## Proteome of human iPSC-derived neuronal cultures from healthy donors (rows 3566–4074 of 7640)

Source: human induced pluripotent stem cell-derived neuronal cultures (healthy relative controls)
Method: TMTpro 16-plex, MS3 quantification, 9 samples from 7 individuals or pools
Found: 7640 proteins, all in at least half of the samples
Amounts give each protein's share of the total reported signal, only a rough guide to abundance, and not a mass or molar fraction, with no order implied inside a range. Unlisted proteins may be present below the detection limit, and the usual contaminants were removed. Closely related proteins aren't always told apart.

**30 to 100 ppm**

AACS
AAGAB
AAMDC
AAMP
ABTB2
ACAA1
ACTR3B
AGO3
AGPAT1
AGTPBP1
AHDC1
ALAD
ALG1
ALG9
ALPL
AMT
ANAPC5
ANAPC7
ANKHD1
APAF1
ARB2A
ARHGAP32
ARHGEF40
ARL1
ARL2BP
ARL6IP4
ASDURF
ASL
ASRGL1
ATAD3A
ATAD3B
ATG16L1
ATG9A
ATP5F1D
ATP5ME
ATP6AP1
ATXN3
AUH
AUP1
AUTS2
B3GAT3
BABAM2
BCAT2
BCL9
BCORL1
BEND3
BICD1
BLOC1S1
BLOC1S5
BLTP3B
BOD1
BORCS5
BRCC3
BSN
C11orf68
C12orf57
C18orf32
C1orf50
CABIN1
CACFD1
CADM2
CAMK2G
CASTOR2
CBARP
CBX4
CCDC86
CCDC9
CCDC97
CD276
CDC34
CDC42BPA
CDK13
CDK17
CDKAL1
CDKN1B
CDYL
CELSR3
CEP131
CFAP20
CFAP298
CGGBP1
CHAF1A
CHD6
CHEK2
CHKB
CHML
CHMP2B
CHMP4A
CHP1
CISD1
CLASRP
CLP1
CLPTM1
CLYBL
CNNM2
CNPY4
CNTNAP2
COASY
COG6
COPS7A
COQ5
COQ9
COX14
CPLX2
CRELD2
CSTF2T
CTSA
CXorf38
CYB5A
CYHR1
CYRIA
DAD1
DAZAP1
DCTD
DCTN6
DCUN1D5
DDA1
DDX51
DDX52
DDX54
DGUOK
DHCR7
DHODH
DMTN
DNAAF10
DNAJA3
DNAJB6
DOCK3
DPCD
DPY19L3
DUS3L
EI24
EIF1B
EMC3
EMC4
ENDOD1
ENGASE
ENOSF1
ERCC5
ERI1
EXOSC2
EXOSC4
EXTL3
EZH2
FAM169A
FAM234A
FAM91A1
FBXL18
FBXL20
FBXO22
FNBP4
FXYD6
FYN
GAMT
GBA1
GCDH
GEMIN4
GFRA1
GFUS
GGCX
GGT7
GINS3
GINS4
GLA
GLRX
GLRX5
GLT8D1
GNB4
GNG5
GOLT1B
GOSR1
GPALPP1
GPC1
GPC2
GPM6B
GPT2
GRN
GSE1
H2AC21
HABP4
HACE1
HAUS1
HAUS3
HAUS6
HEBP1
HECA
HECTD3
HECW2
HINT3
HLCS
HMGCR
HOMER1
HSBP1
HTRA1
IAH1
IFT74
IKBKG
INPP5A
INTS12
INTS2
INTS5
INTS8
IP6K1
IPO13
ISCU
ITFG1
ITM2B
KAT7
KBTBD6
KDM2B
KDM4A
KDM4B
KIAA1143
KIF15
KIFC1
KMT2B
KMT2D
KNOP1
KSR1
LAMB2
LAMP5
LDLR
LIN28A
LIN7A
LIN7C
LIPA
LNPEP
LRIG1
LRRC20
LRRC8A
LRRN1
MACROD1
MAD2L2
MAIP1
MAN1A2
MAN2A2
MAP2K7
MAPK6
MAPKAPK2
MDK
MED29
MED8
MEN1
MEST
METTL9
MIOS
MMAB
MMTAG2
MOB4
MOCS3
MORC3
MPDU1
MRPL14
MRPL2
MRPL3
MRPL50
MRPS18A
MRPS18B
MRPS28
MRPS34
MRPS6
MRTFB
MTCH2
MTIF2
MTMR3
MTPAP
MTX3
NDUFAB1
NDUFAF1
NDUFS7
NECAP1
NECTIN1
NEIL2
NEK7
NFS1
NHP2
NIN
NIP7
NIT1
NME2
NMNAT1
NOL10
NOP14
NOTCH1
NRBP2
NRF1
NTRK2
NUB1
NUBP1
NUP35
OGFOD1
OSBPL11
OSGEP
OTUD6B
OXR1
PACS2
PARG
PARS2
PATL1
PBX3
PBXIP1
PCBP3
PCBP4
PCIF1
PCYOX1L
PDCL
PDE10A
PDP1
PEG10
PFDN4
PGPEP1
PHF10
PIP4K2C
PIP4P1
PIP5K1C
PITHD1
PJA1
PLCB1
PLXNC1
PMM1
PNMA1
PNPLA6
PNPLA8
PODXL
POGLUT2
POLA1
POLD2
POLE4
POLG
POLI
POLR2C
POLR2E
POLR2G
POLR3F
POU2F2
PPHLN1
PPP1CB
PPP1R9A
PPP2R1B
PPP2R5C
PPP6R1
PREX1
PRIM1
PRKCB
PRMT3
PRPF18
PRPS1
PRXL2B
PSPH
PTDSS1
PTGIS
PURA
PURB
QTRT2
R3HCC1
RAB39B
RAB4B
RABL2B
RALGPS2
RALYL
RANBP9
RASA4
RASAL2
RBBP9
RBM19
RBM33
RETREG2
RMC1
RMND1
RMND5A
RNASEH2A
RNF114
RNF2
RNPS1
RPE
RPL26
RPL37
RPL37A
RPL7L1
RPLP1
RPP30
RPS21
RPS26
RPS28
RPS4Y1
RPUSD2
RRAS2
RRP1
RTN4IP1
RUFY2
SALL1
SAP30
SCAMP3
SCD5
SCRN2
SEC61B
SEPTIN8
SETMAR
SEZ6L2
SFXN5
SHANK2
SIPA1L2
SLC16A3
SLC1A3
SLC25A4
SLC25A46
SLC27A3
SLC39A6
SMAP2
SMARCD3
SNAP29
SNAPIN
SNX3
SORBS3
SOX2
SPATS2
SPG11
SPIN1
SPRYD7
STIM1
STK38
SULT4A1
SUOX
SYT11
SYT2
SYVN1
TADA3
TAF10
TARBP2
TAX1BP3
TBC1D22A
TBC1D23
TBC1D4
TBPL1
TCEAL4
TECPR2
TELO2
TEX264
THEM6
THNSL1
TIMELESS
TIMM8A
TMED8
TMEFF1
TMEM192
TMEM205
TMEM245
TMEM68
TMLHE
TMSB10
TMTC3
TMX4
TOR1AIP2
TP53BP2
TPM3
TRA2A
TRAFD1
TRAPPC10
TRAPPC5
TRIAP1
TRIM27
TRMT1L
TRMT6
TRUB1
TTC3
TTC9C
TTF1
TUBB4B
TXN2
UBE2F
UBE2L3
UBN2
UNC119B
UPF3B
UQCRQ
URB2
USP19
UTP18
VAV3
VEZT
VPS37B
VPS39
VPS52
WDR26
WDR54
WDR73
WDR75
WDR89
WDTC1
WIPF2
WNT7B
XPR1
YEATS4
YJU2
ZBED1
ZBTB33
ZBTB34
ZC4H2
ZFP37
ZFYVE1
ZNF143
ZNF148
ZNF219
ZNF22
ZNF330
ZNF598
ZNF629
ZNF691
ZNF768